PARP9 – Protein mono-ADP-ribosyltransferase PARP9, Homo sapiens (entries 1 to 242 of 484)

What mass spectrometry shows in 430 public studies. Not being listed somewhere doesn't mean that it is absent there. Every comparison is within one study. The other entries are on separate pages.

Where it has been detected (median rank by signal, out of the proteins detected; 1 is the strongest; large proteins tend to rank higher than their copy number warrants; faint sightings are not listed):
head and neck squamous cell carcinoma tumor: no. 530 of 9200 (1 study)
OCI-Ly1 cells: no. 550 of 7900 (1 study)
pleura: no. 520 of 5500 (1 study)
pericytes: no. 620 of 6500 (1 study)
nasal mucosa: no. 600 of 4000 (1 study)
Panc 10.05 cells: no. 730 of 5500 (1 study)
MCF7 and T47D cells: no. 950 of 7400 (1 study)
pericytes (Homo sapiens with Human immunodeficiency virus 1 with Severe acute respiratory syndrome coronavirus 2): no. 900 of 6500 (1 study)
bone marrow plasma cells: no. 860 of 5900 (1 study)
pericytes (Homo sapiens with Severe acute respiratory syndrome coronavirus 2): no. 970 of 6500 (1 study)
LS1034 cells: no. 1200 of 7900 (1 study)
MCF7-TR cells: no. 780 of 3100 (1 study)
renal proximal tubular epithelial cells: no. 1200 of 7500 (1 study)
renal proximal tubular epithelial cells (Homo sapiens with BK polyomavirus): no. 1300 of 7500 (1 study)
tumor pericytes: no. 1200 of 5600 (1 study)
SW1990 cells: no. 1400 of 7000 (1 study)
coronary artery smooth muscle cells: no. 1100 of 4000 (1 study)
SK-MEL-28 cells: no. 1900 of 11000 (1 study)
NCI-H1568 cells: no. 1500 of 7200 (1 study)
kidney tubular epithelial cells: no. 1800 of 9200 (1 study)
craniopharyngioma: no. 1400 of 5300 (1 study)
breast tumor: no. 1300 of 4100 (5 studies, 720 to 3100)
umbilical vein endothelial cells: no. 1600 of 6500 (1 study)
monocyte-derived macrophages: no. 1500 of 5700 (5 studies, 1200 to 2800)
HaCaT cells (Homo sapiens with Human alphaherpesvirus 1): no. 1600 of 5800 (1 study)
tumor: no. 1600 of 6200 (1 study)
THP-1 macrophages (Homo sapiens with Vaccinia virus): no. 1800 of 7200 (1 study)
AGS cells: no. 1700 of 6400 (2 studies, 330 to 3100)
organotypic epidermis: no. 1700 of 6700 (1 study)
skin: no. 1500 of 4700 (3 studies, 1200 to 2900)
SCaBER cells: no. 1600 of 5400 (1 study)
N/TERT-1 keratinocytes: no. 1800 of 6900 (1 study)
bronchoalveolar lavage fluid: no. 1600 of 4600 (1 study)
ovarian tumor: no. 2000 of 7300 (3 studies, 1500 to 2000)
SET-2 cells: no. 1800 of 5900 (1 study)
metastatic tumor: no. 1100 of 2100 (1 study)
THP-1 cells (Homo sapiens with Mycobacterium marinum): no. 1300 of 3100 (1 study)
astrocytes: no. 1700 of 5600 (1 study)
WI-38 cells: no. 1200 of 2500 (1 study)
iPSC-derived macrophages: no. 2000 of 7200 (2 studies, 1800 to 2200)
astrocytes (Homo sapiens with Severe acute respiratory syndrome coronavirus 2): no. 1800 of 5600 (1 study)
T cells: no. 1800 of 5300 (2 studies, 1300 to 2200)
astrocytes (Homo sapiens with Human immunodeficiency virus 1 with Severe acute respiratory syndrome coronavirus 2): no. 1800 of 5600 (1 study)
skin fibroblasts: no. 1600 of 4300 (4 studies, 560 to 2500)
SaOS-2 cells: no. 1800 of 5400 (2 studies, 1600 to 2000)
GAMG cells: no. 2000 of 6600 (1 study)
skin organoid epidermis: no. 2100 of 7100 (1 study)
microglia: no. 2200 of 7200 (1 study)
iPSC-derived microglia: no. 2000 of 6500 (3 studies, 1600 to 3700)
prostate cancer organoids: no. 2100 of 7100 (1 study)
melanoma: no. 2200 of 7400 (2 studies, 970 to 3400)
induced regulatory T cells: no. 1500 of 3500 (1 study)
HFF-1 cells (Homo sapiens with Human betaherpesvirus 5): no. 1800 of 5100 (1 study)
activated CD4+ T cells: no. 1500 of 3400 (1 study)
synovial membrane: no. 2200 of 7000 (1 study)
meibomian gland carcinoma cells: no. 1600 of 3800 (1 study)
sputum: no. 1300 of 2600 (1 study)
NB4 cells: no. 1700 of 3800 (1 study)
CD4+CCR6+ T cells: no. 1900 of 5000 (1 study)
BT40 cells: no. 1800 of 4600 (1 study)
pancreatic tumor: no. 2500 of 8200 (2 studies, 2300 to 2700)
osteoblasts: no. 2300 of 7100 (1 study)
macrophages: no. 1700 of 3600 (2 studies, 1400 to 2000)
pancreatic tumor epithelium: no. 1600 of 3200 (1 study)
exocrine pancreas parenchyma: no. 2100 of 5900 (1 study)
OECM-1 cells: no. 2300 of 6700 (1 study)
CD8+ CAR-T cells: no. 2200 of 6400 (1 study)
THP-1 cells: no. 2200 of 5900 (5 studies, 1500 to 3700)
CD34+ hematopoietic stem/progenitor cells: no. 2500 of 7000 (1 study)
SCC13 cells: no. 2000 of 4400 (1 study)
urothelial cells (Homo sapiens with BK polyomavirus): no. 2600 of 7500 (1 study)
fibroblasts (Homo sapiens with Murine respirovirus): no. 2500 of 7300 (1 study)
urothelial cells: no. 2600 of 7500 (1 study)
hepatocyte spheroids: no. 1700 of 3200 (3 studies, 1600 to 2000)
CD4+ T cells: no. 2600 of 7700 (2 studies, 2200 to 3100)
BT-20 cells: no. 2300 of 6000 (2 studies, 2300 to 2400)
HPAF-II cells: no. 1400 of 2300 (2 studies, 1300 to 1600)
liver spheroids: no. 2300 of 5900 (1 study)
valve interstitial cells: no. 2600 of 7600 (1 study)
tear fluid: no. 1700 of 3200 (2 studies, 1300 to 2100)
pancreatic stroma: no. 2200 of 5300 (1 study)
HMC3 cells: no. 2700 of 8200 (1 study)
monocytes (Homo sapiens with Zika virus): no. 1600 of 2800 (1 study)
mesenchymal stem cells: no. 2600 of 7200 (2 studies, 940 to 4200)
soleus muscle: no. 2300 of 5800 (1 study)
endometrium: no. 1900 of 4000 (1 study)
blood platelets: no. 2000 of 4100 (1 study)
epithelium overlying fibroblastic foci: no. 1500 of 2500 (1 study)
small airway: no. 1600 of 2600 (1 study)
brain microvascular endothelial cells: no. 2100 of 4900 (3 studies, 2000 to 5300)
HepaRG cells: no. 1500 of 2400 (1 study)
lung: no. 2200 of 5300 (6 studies, 1400 to 3300)
keratinocytes: no. 2000 of 4200 (2 studies, 1700 to 2300)
CD8+ T cell clones: no. 1700 of 2800 (1 study)
hepatocytes: no. 1800 of 3500 (7 studies, 1200 to 2400)
N/TERT keratinocytes: no. 2100 of 4700 (1 study)
HT-29 cells: no. 3000 of 9400 (2 studies, 3000 to 3100)
HBLAK cells: no. 1500 of 2400 (1 study)
monocytes: no. 1700 of 2800 (1 study)
liver: no. 2200 of 4900 (14 studies, middle half 2000 to 2700)
DAOY cells: no. 2600 of 7000 (1 study)
T-ALL cells: no. 2700 of 7500 (1 study)
low-grade serous ovarian cancer cells: no. 1800 of 3400 (1 study)
NIH:OVCAR-3 cells: no. 2200 of 4900 (1 study)
CD4+ CAR-T cells: no. 2300 of 5100 (1 study)
iPSC-derived astrocytes (Homo sapiens with JC polyomavirus): no. 2800 of 7600 (1 study)
RPMI 8226 cells: no. 1800 of 3200 (2 studies, 1100 to 2500)
THP-1 macrophages: no. 2200 of 4800 (4 studies, 1800 to 3200)
HaCaT cells: no. 2700 of 7100 (4 studies, 1600 to 3800)
U251 cells: no. 2600 of 6600 (2 studies, 2100 to 3100)
circulating osteoprogenitor cells: no. 1700 of 2900 (1 study)
MUTZ-3 cells: no. 2100 of 4200 (1 study)
lung tumor: no. 2200 of 4700 (5 studies, 1700 to 3600)
DKFZ-BT40 cells: no. 2500 of 5600 (1 study)
A431 cells: no. 2900 of 7900 (3 studies, 2900 to 3900)
honeycomb cyst airway: no. 2000 of 3500 (1 study)
iPSC-derived astrocytes: no. 2800 of 6800 (4 studies, 1300 to 4000)
pelvis bone marrow: no. 2500 of 5500 (1 study)
A549 cells (Homo sapiens with Influenza A virus): no. 2900 of 7300 (2 studies)
oral squamous cell carcinoma: no. 2300 of 4600 (1 study)
CD3+ T cells: no. 1900 of 3100 (1 study)
mobilized peripheral blood CD34+ cells: no. 3100 of 8300 (1 study)
dermal fibroblasts: no. 2600 of 6100 (2 studies, 2100 to 3200)
peripheral blood mononuclear cells: no. 2700 of 6100 (4 studies, 1900 to 4200)
ovarian carcinoma: no. 2300 of 4400 (1 study)
HFFF-TERT fibroblasts (Homo sapiens with Human betaherpesvirus 5): no. 2700 of 6200 (1 study)
giant cell tumor of bone cells: no. 2900 of 7000 (1 study)
AML cells: no. 2800 of 6600 (1 study)
memory T cells: no. 2600 of 5500 (1 study)
LNCaP cells: no. 2800 of 6600 (3 studies, 1900 to 3600)
primary hepatocytes: no. 2600 of 5400 (2 studies, 2200 to 2900)
HFFF2 cells (Homo sapiens with Human betaherpesvirus 5): no. 2900 of 6800 (1 study)
HMy2.C1R cells: no. 3100 of 7700 (1 study)
mammary xenograft tumor (Homo sapiens with Mus musculus): no. 3200 of 8100 (1 study)
Caco-2 cells (Homo sapiens with Severe acute respiratory syndrome coronavirus 2): no. 3000 of 7400 (1 study)
intestinal epithelial cell monolayers: no. 2600 of 5500 (1 study)
ARPE-19 cells: no. 3200 of 8300 (1 study)
fibroblasts: no. 3100 of 7500 (2 studies, 2600 to 3600)
blood neutrophils: no. 2400 of 4500 (3 studies, 900 to 2500)
nasal epithelium ALI culture (Homo sapiens with Severe acute respiratory syndrome coronavirus 2): no. 2300 of 4300 (1 study)
metastatic pancreatic ductal adenocarcinoma tumor: no. 3000 of 7000 (1 study)
HFFF2 cells: no. 2900 of 6700 (1 study)
LM3 cells: no. 2600 of 5300 (1 study)
PNT1A cells: no. 2600 of 5300 (1 study)
vertebra bone marrow: no. 2700 of 5400 (1 study)
esophagus: no. 2800 of 5900 (2 studies, 2400 to 3200)
cancer-associated fibroblasts: no. 3000 of 6700 (2 studies, 2700 to 3200)
epidermis of skin equivalent: no. 2200 of 3700 (1 study)
HPAC cells: no. 2900 of 6100 (1 study)
prostate tumor orthograft (Homo sapiens with Mus musculus): no. 2000 of 3000 (1 study)
1BR3-hTERT cells: no. 3100 of 7400 (1 study)
lymphoma cell lines: no. 3500 of 9100 (1 study)
OKF6/TERT1 cells: no. 2400 of 4100 (1 study)
pancreatic islets: no. 3100 of 6900 (1 study)
synovial fibroblasts: no. 2900 of 6000 (1 study)
Calu-3 cells (Homo sapiens with Severe acute respiratory syndrome coronavirus 2): no. 3200 of 7400 (3 studies, 1300 to 3800)
U2OS cells: no. 3000 of 6700 (10 studies, middle half 2600 to 3400)
placenta barrier model: no. 3100 of 7000 (1 study)
breast: no. 3000 of 6600 (2 studies, 1800 to 4200)
thyroid gland: no. 2400 of 4000 (1 study)
skull: no. 2200 of 3300 (1 study)
colorectal adenoma: no. 2700 of 5200 (2 studies, 2300 to 3200)
22Rv1 cells: no. 2900 of 6000 (3 studies, 2200 to 3200)
1321N1 cells: no. 3900 of 11000 (1 study)
high-grade glioma: no. 2600 of 4600 (1 study)
WM239A cells: no. 3200 of 7200 (1 study)
HUVEC: no. 3400 of 7700 (2 studies, 900 to 5800)
bone marrow mesenchymal stem cells: no. 3200 of 7100 (1 study)
A2780 cells: no. 3300 of 7300 (3 studies, 2200 to 3800)
carotid atherosclerotic plaque: no. 2600 of 4400 (1 study)
OCI-AML3 cells: no. 2500 of 4300 (1 study)
MDA-MB-468 cells: no. 3200 of 6700 (3 studies, 2400 to 4300)
GSC456 glioblastoma stem cells: no. 3200 of 7000 (1 study)
intermediate monocytes: no. 2500 of 4100 (1 study)
H4 cells: no. 2800 of 5100 (1 study)
skeletal muscle: no. 2800 of 5100 (1 study)
MCF7 cells: no. 3300 of 6900 (11 studies, middle half 2700 to 3900)
Caco-2 cells: no. 3400 of 7400 (1 study)
EBC-1 cells: no. 3400 of 7100 (1 study)
pancreatic neuroendocrine neoplasm: no. 3300 of 7000 (1 study)
HFFF-TERT fibroblasts (Homo sapiens with human cytomegalovirus): no. 3400 of 7300 (1 study)
hCMEC/D3 cells: no. 3000 of 5500 (2 studies, 740 to 5200)
colorectal tumor: no. 2900 of 5100 (4 studies, 2100 to 3300)
intestinal organoid monolayers (Homo sapiens with microbial community): no. 3200 of 6300 (1 study)
MDA-MB-415 cells: no. 2600 of 4000 (1 study)
kidney: no. 2800 of 4700 (2 studies, 2100 to 3500)
MRC-5 cells: no. 3100 of 5900 (1 study)
nasal epithelium ALI culture: no. 2700 of 4300 (1 study)
JeKo-1 cells: no. 3100 of 5500 (1 study)
SNU-C5 cells (Homo sapiens with Escherichia coli): no. 3900 of 9100 (1 study)
VCaP cells: no. 3500 of 7100 (1 study)
glioblastoma cells: no. 3500 of 7200 (3 studies, 2600 to 3900)
SU.86.86 cells: no. 3700 of 7900 (1 study)
BT-549 cells: no. 3600 of 7200 (2 studies, 3500 to 3600)
Calu-3 cells: no. 3600 of 7400 (2 studies, 3200 to 4000)
AML blasts: no. 3200 of 5800 (2 studies, 3000 to 3400)
pancreas: no. 3400 of 6300 (2 studies, 2900 to 3800)
KBM-7 cells: no. 3700 of 7500 (1 study)
colon: no. 2800 of 4400 (3 studies, 2500 to 2900)
liver metastasis: no. 3600 of 7000 (1 study)
MRC-5 cells (Homo sapiens with Simian adenovirus Y25 with Severe acute respiratory syndrome coronavirus 2): no. 3300 of 5900 (1 study)
SNU-C5 cells: no. 3900 of 8000 (1 study)
RD cells: no. 3800 of 7700 (2 studies, 3300 to 4400)
dermal microvascular endothelial cells: no. 3500 of 6500 (1 study)
LS180 cells: no. 4600 of 11000 (1 study)
OVCAR-3 cells: no. 4100 of 8700 (2 studies, 3100 to 5100)
liver sinusoidal endothelial cells: no. 3600 of 6800 (1 study)
naive T cells: no. 3200 of 5400 (1 study)
colorectal cancer organoids: no. 3500 of 6200 (1 study)
urinary bladder: no. 3000 of 4600 (1 study)
anterior lens capsule: no. 3300 of 5500 (1 study)
DKFZ-BT66 cells: no. 3400 of 5700 (1 study)
cholangiocytes: no. 3900 of 7500 (1 study)
retinal pigment epithelium: no. 3800 of 7100 (1 study)
KG-1a cells: no. 3500 of 6000 (1 study)
hepatic stellate cells: no. 3600 of 6400 (1 study)
KURAMOCHI cells: no. 3200 of 5100 (1 study)
proximal tubular epithelial cells: no. 3600 of 6400 (1 study)
Huh7 cells: no. 3900 of 7400 (3 studies, 3600 to 5300)
A549 cells: no. 3800 of 7200 (8 studies, middle half 2000 to 4900)
OE33 cells: no. 3400 of 5500 (1 study)
KM12L4a cells: no. 3400 of 5600 (1 study)
exocrine pancreas: no. 3500 of 5800 (2 studies, 3100 to 3800)
SUM159PT cells: no. 3700 of 6400 (2 studies, 3200 to 4100)
NCI-H660 cells: no. 4500 of 9500 (1 study)
A549 cells (Homo sapiens with Influenza B virus): no. 3400 of 5300 (1 study)
SW1463 cells: no. 4300 of 8600 (1 study)
Jurkat cells: no. 4000 of 7500 (6 studies, 2100 to 5800)
sperm: no. 3800 of 6800 (2 studies, 2300 to 5300)
TT cells: no. 4200 of 8100 (1 study)
iPSC-derived endothelial cells: no. 3800 of 6700 (1 study)
MIA PaCa-2 cells: no. 4200 of 7800 (2 studies, 2600 to 5700)
gingival fibroblasts (Homo sapiens with Human alphaherpesvirus 1): no. 3400 of 5200 (1 study)
PC-3 cells: no. 4000 of 7200 (4 studies, 910 to 4900)
cervical squamous cell carcinoma cells: no. 3800 of 6300 (1 study)
HEK293 Flp-In cells: no. 4400 of 8400 (1 study)
MCF10A cells: no. 4100 of 7500 (2 studies, 3800 to 4500)
patient-derived tumoroids: no. 3900 of 6600 (1 study)
MOLT-4 cells: no. 3800 of 6100 (1 study)
mesangial cells: no. 4000 of 6800 (1 study)
KYSE-270 cells: no. 4400 of 8300 (1 study)
low-grade serous ovarian carcinoma cell lines: no. 3600 of 5500 (1 study)